## A0A0R0EK76 – Alpha-mannosidase, Glycine max

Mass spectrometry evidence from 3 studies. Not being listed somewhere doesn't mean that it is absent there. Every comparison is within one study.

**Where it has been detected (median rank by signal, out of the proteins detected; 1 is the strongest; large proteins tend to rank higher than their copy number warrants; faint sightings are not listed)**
* alternative protein food — rank 1400 of 4300 (1 study)
* seed — rank 1700 of 3500 (1 study)
* leaf — rank 4400 of 7200 (1 study)